Ebag9 Receptor-binding cancer antigen expressed on SiSo cells in Mus musculus [Q9D0V7]

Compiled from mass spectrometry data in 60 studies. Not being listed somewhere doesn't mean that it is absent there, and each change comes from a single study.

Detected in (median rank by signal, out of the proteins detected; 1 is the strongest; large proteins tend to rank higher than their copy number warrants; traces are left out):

• pancreas  rank 3000 of 7400 (2 studies, 2600 to 3300)
• spinal cord stem cell cultures  rank 3300 of 7700 (1 study)
• liver  rank 3200 of 6600 (9 studies, middle half 2800 to 4500)
• hepatoma cells  rank 3700 of 8600 (1 study)
• submandibular gland  rank 2700 of 3900 (1 study)
• intestinal epithelial cells  rank 3800 of 7300 (1 study)
• brain endothelial cells  rank 2900 of 4300 (1 study)
• heart  rank 3400 of 5500 (1 study)
• hepatocytes  rank 3800 of 6600 (3 studies, 2100 to 4800)
• embryonic fibroblasts  rank 4300 of 8200 (5 studies, 2200 to 5900)
• IMG microglial cells  rank 4200 of 7800 (2 studies, 3400 to 4900)
• CD8+ T cells  rank 3900 of 6500 (1 study)
• colon epithelial cells  rank 4200 of 7300 (2 studies, 3800 to 4700)
• BV-2 cells  rank 4500 of 8100 (1 study)
• colon epithelium (Mus musculus with Citrobacter rodentium)  rank 4000 of 6300 (1 study)
• pancreatic islets  rank 4600 of 8500 (2 studies, 3800 to 5400)
• dorsal root ganglion  rank 4700 of 8800 (2 studies, 4600 to 4800)
• kidney tubules  rank 4100 of 6600 (1 study)
• NIH-3T3 cells  rank 4300 of 6800 (1 study)
• cortical neurons  rank 5000 of 8600 (1 study)
• hippocampus  rank 4400 of 6500 (5 studies, 3200 to 5400)
• fibroblasts  rank 4800 of 7900 (1 study)
• ML-1 cells  rank 4600 of 7000 (1 study)
• CD4+ T cells  rank 4600 of 7100 (1 study)
• pancreatic cancer cells  rank 4700 of 7100 (1 study)
• forebrain  rank 4800 of 7600 (1 study)
• lung fibroblasts  rank 4800 of 7100 (1 study)
• microglia  rank 4900 of 7400 (1 study)
• kidney  rank 5000 of 7500 (2 studies, 4300 to 5600)
• spinal cord macrophages  rank 5300 of 8400 (1 study)

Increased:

• EpCAM+ colonic epithelial cells sorted from distal colon of C57BL/6 mice | wild-type C. rodentium-attached cells (6 dpi) vs uninfected | 1.7-fold (n=3)
• EpCAM+ colonic epithelial cells sorted from distal colon of C57BL/6 mice | CRM12 C. rodentium-attached cells (6 dpi) vs uninfected | 1.7-fold (n=3)
• mouse embryonic fibroblasts and early iPSC colonies during reprogramming with Yamanaka factors | CYLD-deficient vs wild-type, day 3 of reprogramming | 1.5-fold (n=3)
• intestinal epithelial cells isolated from the colon of mice | wild-type Citrobacter rodentium infection vs uninfected | 1.4-fold (n=2)
• livers of adult female mice after 24 h fasting | hepatocyte Tsc1 knockout with RagA GTP vs wild type | 1.3-fold (n=4)
• cultured primary mouse mast cells | IL-4 vs untreated | 2.6-fold (n=4)
• cultured primary mouse mast cells | IgE and IL-4 vs untreated | 3.3-fold (n=4)
• cultured primary mouse mast cells | IL-4 and IL-33 vs untreated | 1.5-fold (n=4)
• sorted male germ cells from mouse testis | zygotene vs leptotene spermatocytes | quantified only in Zygotene (n=3)

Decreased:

• splenic CD23+ B cells from mice, purified and stimulated in vitro | TLR9 ligand added vs none, in wild-type B cells stimulated with anti-IgM and anti-CD40 | 1.4-fold (n=4)
• splenic CD23+ B cells from mice, purified and stimulated in vitro | TLR9 ligand added vs none, in Rock1 knockout B cells stimulated with anti-IgM and anti-CD40 | 1.4-fold (n=4)
• B cells purified from lymph nodes of adult C57BL/6 mice | anti-CD40 + IL-4 (40 h) vs naive | 3.6-fold (n=3)
• B cells purified from lymph nodes of adult C57BL/6 mice | anti-IgM (40 h) vs naive | 1.9-fold (n=3)
• B cells purified from lymph nodes of adult C57BL/6 mice | anti-IgM + anti-CD40 (40 h) vs naive | 2-fold (n=3)
• B cells purified from lymph nodes of adult C57BL/6 mice | anti-IgM + anti-CD40 + IL-4 (40 h) vs naive | 2.3-fold (n=3)
• B cells purified from lymph nodes of adult C57BL/6 mice | anti-IgM + IL-4 (40 h) vs naive | 3.5-fold (n=3)
• primary cortical neurons cultured from E16.5 C57BL/6 mouse embryos | NMDA-induced chemical LTD vs untreated | 1.4-fold (n=4)
• mouse embryonic fibroblasts and early iPSC colonies during reprogramming with Yamanaka factors | day 3 vs day 0 of reprogramming, wild-type | 2.3-fold (n=3)
• mouse embryonic fibroblasts and early iPSC colonies during reprogramming with Yamanaka factors | day 3 vs day 0 of reprogramming, CYLD-deficient | 2.1-fold (n=3)
• primary hepatocytes isolated from liver of adult male C57BL/6NTac mice and 2D-cultured vs liver of adult male C57BL/6NTac mice | 24 h 2D culture of primary hepatocytes vs whole liver | 3.7-fold (n=8)

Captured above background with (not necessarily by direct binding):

• streptavidin pull-downs from L3-L5 dorsal root ganglia of adult mice fed biotin water | Advillin-Cre TurboID vs Cre-negative control, both given biotin water | quantified only in TurboID neurons (n=8)
• acyl-biotin exchange pull-downs from immortalized mouse bone marrow-derived macrophages | hydroxylamine-treated vs no-hydroxylamine control, untreated cells | quantified only in untreated HA+ (n=3)
• acyl-biotin exchange pull-downs from immortalized mouse bone marrow-derived macrophages | hydroxylamine-treated vs no-hydroxylamine control, LPS-stimulated cells | quantified only in LPS HA+ (n=3)

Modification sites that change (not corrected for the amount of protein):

• S36 phosphorylation (Q9D0V7): mouse NIH3T3 cell clones stably expressing human Erk1 | day 3 vs day 1 after plating, Erk1 R84H | 3.1-fold higher (n=3)
• S86 phosphorylation (Q9D0V7): cultured hippocampal neurons from mouse embryos (DIV21) | high KCl (56 mM, 5 min) vs low KCl (5.6 mM, 5 min) | 1.6-fold higher (n=4)
• Y94 phosphotyrosine (Q9D0V7): mouse NMuMG mammary epithelial cells stably expressing the indicated construct | Fgfr2 lacking exon 18 vs full-length Fgfr2 | 2-fold lower (n=3)